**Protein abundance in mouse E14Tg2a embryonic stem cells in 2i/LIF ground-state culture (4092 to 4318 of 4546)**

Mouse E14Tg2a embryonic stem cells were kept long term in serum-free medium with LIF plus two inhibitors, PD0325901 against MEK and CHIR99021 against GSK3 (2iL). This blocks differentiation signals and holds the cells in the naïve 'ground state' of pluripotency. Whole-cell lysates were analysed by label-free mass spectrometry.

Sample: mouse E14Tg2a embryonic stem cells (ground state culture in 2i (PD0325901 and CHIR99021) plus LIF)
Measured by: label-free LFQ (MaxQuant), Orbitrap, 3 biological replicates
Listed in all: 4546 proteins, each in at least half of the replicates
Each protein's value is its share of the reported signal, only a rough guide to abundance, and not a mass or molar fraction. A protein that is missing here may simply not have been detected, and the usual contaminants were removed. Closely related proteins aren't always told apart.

| Rank | Gene | Description | Share (ppm) |
| --- | --- | --- | --- |
| 4092 | Atp6ap2 | Renin receptor | 6.1 |
| 4093 | Erich1 | Glutamate rich 1 | 6.1 |
| 4094 | Pop5 | Ribonuclease P/MRP protein subunit POP5 | 6.1 |
| 4095 | Cask | Peripheral plasma membrane protein CASK | 6.1 |
| 4096 | Prmt9 | Protein arginine N-methyltransferase 9 | 6.1 |
| 4097 | Sel1l | Protein sel-1 homolog 1 | 6 |
| 4098 | Xpo6 | Exportin-6 | 6 |
| 4099 | Hmga2 | High mobility group protein HMGI-C | 6 |
| 4100 | Rabl6 | Rab-like protein 6 | 6 |
| 4101 | Polr2j | DNA-directed RNA polymerase II subunit RPB11 | 6 |
| 4102 | Bphl | Serine hydrolase BPHL | 6 |
| 4103 | Ubp1 | Upstream-binding protein 1 | 6 |
| 4104 | Erf | ETS domain-containing transcription factor ERF | 5.9 |
| 4105 | Nudt14 | Uridine diphosphate glucose pyrophosphatase NUDT14 | 5.9 |
| 4106 | Usp38 | Ubiquitin carboxyl-terminal hydrolase 38 | 5.9 |
| 4107 | Klhl13 | Kelch-like protein 13 | 5.9 |
| 4108 | Igsf3 | Immunoglobulin superfamily member 3 | 5.9 |
| 4109 | Taf12 | Transcription initiation factor TFIID subunit 12 | 5.9 |
| 4110 | Pi4k2a | Phosphatidylinositol 4-kinase type 2-alpha | 5.9 |
| 4111 | Ramac | RNA guanine-N7 methyltransferase activating subunit | 5.9 |
| 4112 | Dmrtc1c2 | DMRT-like family C1c1 | 5.9 |
| 4113 | Lrba | Lipopolysaccharide-responsive and beige-like anchor protein | 5.9 |
| 4114 | Ndrg3 | Protein NDRG3 | 5.8 |
| 4115 | Vps33a | Vacuolar protein sorting-associated protein 33A | 5.8 |
| 4116 | Tada3 | Transcriptional adapter 3 | 5.8 |
| 4117 | Rpusd4 | Pseudouridylate synthase RPUSD4, mitochondrial | 5.8 |
| 4118 | Actr10 | Actin-related protein 10 | 5.8 |
| 4119 | Xxylt1 | Xyloside xylosyltransferase 1 | 5.8 |
| 4120 | Tmem263 | Transmembrane protein 263 | 5.8 |
| 4121 | Hic2 | Hypermethylated in cancer 2 protein | 5.8 |
| 4122 | E2f4 | Transcription factor E2F4 | 5.8 |
| 4123 | Clk3 | Dual specificity protein kinase CLK3 | 5.8 |
| 4124 | Tfap4 | Activator protein 4 | 5.8 |
| 4125 | Cdkn2aipnl | CDKN2AIP N-terminal-like protein | 5.7 |
| 4126 | Ppp3ca | Protein phosphatase 3 catalytic subunit alpha | 5.7 |
| 4127 | Fsd1 | Fibronectin type III and SPRY domain-containing protein 1 | 5.7 |
| 4128 | Comt | Catechol O-methyltransferase | 5.7 |
| 4129 | Kif14 |  | 5.7 |
| 4130 | Mapda | N6-Methyl-AMP deaminase | 5.7 |
| 4131 | Ptprf | Receptor-type tyrosine-protein phosphatase F | 5.7 |
| 4132 | Mpp7 | MAGUK p55 subfamily member 7 | 5.7 |
| 4133 | Gprasp1 | G-protein coupled receptor-associated sorting protein 1 | 5.7 |
| 4134 | Gys1 | Glycogen [starch] synthase, muscle | 5.6 |
| 4135 | Pole2 | DNA polymerase epsilon subunit 2 | 5.6 |
| 4136 | Ears2 | Nondiscriminating glutamyl-tRNA synthetase EARS2, mitochondrial | 5.6 |
| 4137 | Glmn | Glomulin | 5.6 |
| 4138 | Chchd5 | Coiled-coil-helix-coiled-coil-helix domain-containing protein 5 | 5.6 |
| 4139 | Khdrbs3 | KH domain-containing, RNA-binding, signal transduction-associated protein 3 | 5.6 |
| 4140 | Nid2 | Nidogen-2 | 5.6 |
| 4141 | Patl1 | Protein PAT1 homolog 1 | 5.6 |
| 4142 | Cactin | Splicing factor Cactin | 5.6 |
| 4143 | Nxn | Nucleoredoxin | 5.6 |
| 4144 | Vrk3 | Serine/threonine-protein kinase VRK3 | 5.6 |
| 4145 | Plekha2 | Pleckstrin homology domain-containing family A member 2 | 5.6 |
| 4146 | Alg11 | GDP-Man:Man(3)GlcNAc(2)-PP-Dol alpha-1,2-mannosyltransferase | 5.5 |
| 4147 | Znf326 | DBIRD complex subunit ZNF326 | 5.5 |
| 4148 | Naa38 | N-alpha-acetyltransferase 38, NatC auxiliary subunit | 5.5 |
| 4149 | Inip | SOSS complex subunit C | 5.5 |
| 4150 | Smg9 | Nonsense-mediated mRNA decay factor SMG9 | 5.5 |
| 4151 | Aftph | Aftiphilin | 5.5 |
| 4152 | Nol12 | Nucleolar protein 12 | 5.5 |
| 4153 | Ppp1r1a | Protein phosphatase 1 regulatory subunit 1A | 5.5 |
| 4154 | Slc11a2 | Natural resistance-associated macrophage protein 2 | 5.5 |
| 4155 | Map3k4 | Mitogen-activated protein kinase kinase kinase 4 | 5.5 |
| 4156 | Nudt19 | Acyl-coenzyme A diphosphatase NUDT19 | 5.5 |
| 4157 | Xrn1 | 5'-3' exoribonuclease 1 | 5.5 |
| 4158 | Creld1 | Protein disulfide isomerase Creld1 | 5.4 |
| 4159 | Znf296 | Zinc finger protein 296 | 5.4 |
| 4160 | Fbxo6 | F-box only protein 6 | 5.4 |
| 4161 | Smpd2 | Sphingomyelin phosphodiesterase 2 | 5.4 |
| 4162 | Znf516 | Zinc finger protein 516 | 5.4 |
| 4163 | Ccnl1 | Cyclin-L1 | 5.4 |
| 4164 | Tbpl2/Tbp | TATA box-binding protein-like 2 | 5.4 |
| 4165 | Samd1 | Sterile alpha motif domain-containing protein 1 | 5.4 |
| 4166 | Aurkc | Aurora kinase C | 5.3 |
| 4167 | Nkrf | NF-kappa-B-repressing factor | 5.3 |
| 4168 | Pdrg1 | p53 and DNA damage-regulated protein 1 | 5.3 |
| 4169 | Tor2a | Torsin-2A | 5.3 |
| 4170 | Lyplal1 | Lysophospholipase-like protein 1 | 5.3 |
| 4171 | Chmp7 | Charged multivesicular body protein 7 | 5.3 |
| 4172 | Pex11b | Peroxisomal membrane protein 11B | 5.3 |
| 4173 | Rbp1 | Retinol-binding protein 1 | 5.3 |
| 4174 | Gtf2h4 | General transcription factor IIH subunit 4 | 5.3 |
| 4175 | Lefty2 | Left-right determination factor 2 | 5.2 |
| 4176 | Rexo2 | Oligoribonuclease, mitochondrial | 5.2 |
| 4177 | Mecr | Enoyl-[acyl-carrier-protein] reductase, mitochondrial | 5.2 |
| 4178 | Hm13 | Signal peptide peptidase | 5.2 |
| 4179 | Uap1 | UDP-N-acetylhexosamine pyrophosphorylase | 5.2 |
| 4180 | Dnmt3l | DNA (cytosine-5)-methyltransferase 3-like | 5.2 |
| 4181 | Pcf11 | Pre-mRNA cleavage complex 2 protein Pcf11 | 5.2 |
| 4182 | Scaf1 | Splicing factor, arginine/serine-rich 19 | 5.2 |
| 4183 | Ndufaf7 | Protein arginine methyltransferase NDUFAF7, mitochondrial | 5.2 |
| 4184 | Gpaa1 | GPI-anchor transamidase component GPAA1 | 5.2 |
| 4185 | Ptbp2 | Polypyrimidine tract-binding protein 2 | 5.1 |
| 4186 | Gmeb2 | Glucocorticoid modulatory element-binding protein 2 | 5.1 |
| 4187 | Ctsl | Procathepsin L | 5.1 |
| 4188 | Birc5 | Baculoviral IAP repeat-containing protein 5 | 5.1 |
| 4189 | Dennd4c | DENN domain-containing protein 4C | 5.1 |
| 4190 | Slmap | Sarcolemmal membrane-associated protein | 5.1 |
| 4191 | Vps45 | Vacuolar protein sorting-associated protein 45 | 5.1 |
| 4192 | Mvk | Mevalonate kinase | 5.1 |
| 4193 | Pls1 | Plastin-1 | 5.1 |
| 4194 | Bsdc1 | BSD domain-containing protein 1 | 5.1 |
| 4195 | Mark3/Mark1 | MAP/microtubule affinity-regulating kinase 3 | 5.1 |
| 4196 | Emb | Embigin | 5.1 |
| 4197 | Dffa | DNA fragmentation factor subunit alpha | 5.1 |
| 4198 | Rasa1 | Ras GTPase-activating protein 1 | 5.1 |
| 4199 | Golph3l | Golgi phosphoprotein 3-like | 5 |
| 4200 | Tbk1 | Serine/threonine-protein kinase TBK1 | 5 |
| 4201 | Sdf4 | 45 kDa calcium-binding protein | 5 |
| 4202 | Tgoln2/Tgoln1 | Trans-Golgi network integral membrane protein 2 | 5 |
| 4203 | Araf | Serine/threonine-protein kinase A-Raf | 5 |
| 4204 | Bckdk | Branched-chain alpha-ketoacid dehydrogenase kinase | 5 |
| 4205 | Cnn2 | Calponin-2 | 5 |
| 4206 | Edrf1 | Erythroid differentiation-related factor 1 | 5 |
| 4207 | Dhx32 | Putative pre-mRNA-splicing factor ATP-dependent RNA helicase DHX32 | 5 |
| 4208 | Ddx28 | Probable ATP-dependent RNA helicase DDX28 | 5 |
| 4209 | Kat8 | Histone acetyltransferase KAT8 | 5 |
| 4210 | Nefh | Neurofilament heavy polypeptide | 5 |
| 4211 | Ttc13 | Tetratricopeptide repeat domain 13 | 5 |
| 4212 | Ndufaf4 | NADH dehydrogenase [ubiquinone] 1 alpha subcomplex assembly factor 4 | 5 |
| 4213 | Sparc | SPARC | 4.9 |
| 4214 | Mras | Ras-related protein M-Ras | 4.9 |
| 4215 | Dpcd | Protein DPCD | 4.9 |
| 4216 | Pi4kb | Phosphatidylinositol 4-kinase beta | 4.9 |
| 4217 | Wdr91 | WD repeat-containing protein 91 | 4.9 |
| 4218 | Rnf220 | E3 ubiquitin-protein ligase Rnf220 | 4.9 |
| 4219 | Stn1 | CST complex subunit STN1 | 4.9 |
| 4220 | Fastkd5 | FAST kinase domain-containing protein 5, mitochondrial | 4.9 |
| 4221 | Dipk2a | Divergent protein kinase domain 2A | 4.9 |
| 4222 | Pex1 | Peroxisomal ATPase PEX1 | 4.9 |
| 4223 | Slc15a1 | Solute carrier family 15 member 1 | 4.9 |
| 4224 | 5730507C01Rik | RIKEN cDNA 5730507C01 gene | 4.8 |
| 4225 | Bclaf3 | BCLAF1 and THRAP3 family member 3 | 4.8 |
| 4226 | Dnajc5 | DnaJ homolog subfamily C member 5 | 4.8 |
| 4227 | Slbp | Histone RNA hairpin-binding protein | 4.8 |
| 4228 | Ntpcr | Cancer-related nucleoside-triphosphatase homolog | 4.8 |
| 4229 | Tmem120a | Transmembrane protein 120A | 4.8 |
| 4230 | Med14 | Mediator of RNA polymerase II transcription subunit 14 | 4.8 |
| 4231 | Gpatch11 | G patch domain-containing protein 11 | 4.7 |
| 4232 | Mvb12a | Multivesicular body subunit 12A | 4.7 |
| 4233 | Usp1 | Ubiquitin carboxyl-terminal hydrolase 1 | 4.7 |
| 4234 | Brms1l | Breast cancer metastasis-suppressor 1-like protein | 4.7 |
| 4235 | Polrmt | DNA-directed RNA polymerase, mitochondrial | 4.7 |
| 4236 | Zdhhc13 | Palmitoyltransferase ZDHHC13 | 4.7 |
| 4237 | Ssna1 | Microtubule nucleation factor SSNA1 | 4.7 |
| 4238 | Zc3h8 | Zinc finger CCCH domain-containing protein 8 | 4.7 |
| 4239 | Slc4a7 | Sodium bicarbonate cotransporter 3 | 4.7 |
| 4240 | Tbc1d1 | TBC1 domain family member 1 | 4.7 |
| 4241 | Nr2c2ap | Nuclear receptor 2C2-associated protein | 4.7 |
| 4242 | Als2 | Alsin | 4.7 |
| 4243 | Bag5 | BAG family molecular chaperone regulator 5 | 4.7 |
| 4244 | Ddx19b | RNA helicase | 4.7 |
| 4245 | Peg3 | Paternally-expressed gene 3 protein | 4.7 |
| 4246 | Pars2 | Probable proline--tRNA ligase, mitochondrial | 4.6 |
| 4247 | Znrf2 | E3 ubiquitin-protein ligase ZNRF2 | 4.6 |
| 4248 | Epb41l5 | Band 4.1-like protein 5 | 4.6 |
| 4249 | Sdhaf2 | Succinate dehydrogenase assembly factor 2, mitochondrial | 4.6 |
| 4250 | Ankrd13a | Ankyrin repeat domain-containing protein 13A | 4.6 |
| 4251 | Mcl1 | Induced myeloid leukemia cell differentiation protein Mcl-1 homolog | 4.6 |
| 4252 | Chuk | Inhibitor of nuclear factor kappa-B kinase subunit alpha | 4.6 |
| 4253 | Reep4 | Receptor expression-enhancing protein 4 | 4.6 |
| 4254 | Vps26c | Vacuolar protein sorting-associated protein 26C | 4.6 |
| 4255 | Phf8 | Histone lysine demethylase PHF8 | 4.6 |
| 4256 | Etv5 | ETS translocation variant 5 | 4.6 |
| 4257 | Setd2 | Histone-lysine N-methyltransferase SETD2 | 4.5 |
| 4258 | Ldlr | Low-density lipoprotein receptor | 4.5 |
| 4259 | Diablo | Diablo IAP-binding mitochondrial protein | 4.5 |
| 4260 | Gtf2h3 | General transcription factor IIH subunit 3 | 4.5 |
| 4261 | Krt19 | Keratin, type I cytoskeletal 19 | 4.5 |
| 4262 | Peg10 | Retrotransposon-derived protein PEG10 | 4.5 |
| 4263 | Jade3 | Protein Jade-3 | 4.5 |
| 4264 | Inppl1 | Phosphatidylinositol 3,4,5-trisphosphate 5-phosphatase 2 | 4.5 |
| 4265 | Trappc13 | Trafficking protein particle complex subunit 13 | 4.5 |
| 4266 | Chmp5 | Charged multivesicular body protein 5 | 4.5 |
| 4267 | Etv6 | Transcription factor ETV6 | 4.4 |
| 4268 | Ncor2 | Nuclear receptor corepressor 2 | 4.4 |
| 4269 | Map1a | Microtubule-associated protein 1A | 4.4 |
| 4270 | Ddx55 | ATP-dependent RNA helicase DDX55 | 4.4 |
| 4271 | Dgkz | Diacylglycerol kinase zeta | 4.4 |
| 4272 | Vps16 | Vacuolar protein sorting-associated protein 16 homolog | 4.4 |
| 4273 | Csnk1g1/Csnk1g2 | Casein kinase I isoform gamma-1 | 4.4 |
| 4274 | Plcb4 | 1-phosphatidylinositol 4,5-bisphosphate phosphodiesterase | 4.4 |
| 4275 | Cdc26 | Anaphase-promoting complex subunit CDC26 | 4.4 |
| 4276 | Slc6a8 | Sodium- and chloride-dependent creatine transporter 1 | 4.4 |
| 4277 | Pask | PAS domain-containing serine/threonine-protein kinase | 4.4 |
| 4278 | Agpat2 | 1-acyl-sn-glycerol-3-phosphate acyltransferase beta | 4.4 |
| 4279 | Mcrip1 | Mapk-regulated corepressor-interacting protein 1 | 4.4 |
| 4280 | Chka | Choline kinase alpha | 4.4 |
| 4281 | Grpel2 | GrpE protein homolog 2, mitochondrial | 4.3 |
| 4282 | Tcf7 | Transcription factor 7 | 4.3 |
| 4283 | Flad1 | FAD synthase | 4.3 |
| 4284 | Yeats2 | YEATS domain-containing protein 2 | 4.3 |
| 4285 | Lrp2 | Low-density lipoprotein receptor-related protein 2 | 4.3 |
| 4286 | Ptgr2 | Prostaglandin reductase 2 | 4.3 |
| 4287 | Zcchc3 | Zinc finger CCHC domain-containing protein 3 | 4.3 |
| 4288 | Asap1 | Arf-GAP with SH3 domain, ANK repeat and PH domain-containing protein 1 | 4.3 |
| 4289 | Tipin | TIMELESS-interacting protein | 4.3 |
| 4290 | Papolg | Poly(A) polymerase gamma | 4.2 |
| 4291 | Inpp5d | Phosphatidylinositol 3,4,5-trisphosphate 5-phosphatase 1 | 4.2 |
| 4292 | Nup62cl | Nucleoporin 62 C-terminal like | 4.2 |
| 4293 | Nfxl1 | Nuclear transcription factor, X-box binding-like 1 | 4.2 |
| 4294 | Rps6kb1 | Ribosomal protein S6 kinase beta-1 | 4.2 |
| 4295 | Fig4 | Polyphosphoinositide phosphatase | 4.2 |
| 4296 | Prpf18 | Pre-mRNA-splicing factor 18 | 4.2 |
| 4297 | Zyg11b | Protein zyg-11 homolog B | 4.2 |
| 4298 | Ascc2 | Activating signal cointegrator 1 complex subunit 2 | 4.2 |
| 4299 | Phyh | Phytanoyl-CoA dioxygenase, peroxisomal | 4.2 |
| 4300 | Calcoco1 | Calcium-binding and coiled-coil domain-containing protein 1 | 4.1 |
| 4301 | Sec11c | Signal peptidase complex catalytic subunit SEC11C | 4.1 |
| 4302 | Coa5 | Cytochrome c oxidase assembly factor 5 | 4.1 |
| 4303 | Ppp2r5a | Serine/threonine-protein phosphatase 2A 56 kDa regulatory subunit alpha isoform | 4.1 |
| 4304 | Ephb4 | Ephrin type-B receptor 4 | 4.1 |
| 4305 | Aktip | AKT-interacting protein | 4.1 |
| 4306 | Jak3 | Tyrosine-protein kinase JAK3 | 4.1 |
| 4307 | Exoc6b | Exocyst complex component 6B | 4.1 |
| 4308 | Cyth2 | Cytohesin-2 | 4.1 |
| 4309 | Fcho2 | F-BAR domain only protein 2 | 4.1 |
| 4310 | Brd9 | Bromodomain-containing protein 9 | 4.1 |
| 4311 | Recql | ATP-dependent DNA helicase Q1 | 4.1 |
| 4312 | Snx9 | Sorting nexin-9 | 4 |
| 4313 | Chp1 | Calcineurin B homologous protein 1 | 4 |
| 4314 | Avl9 | Late secretory pathway protein AVL9 homolog | 4 |
| 4315 | Spns1 | Protein spinster homolog 1 | 4 |
| 4316 | Phf10 | PHD finger protein 10 | 4 |
| 4317 | Eloa | Elongin-A | 4 |
| 4318 | Trappc6b | Trafficking protein particle complex subunit 6B | 4 |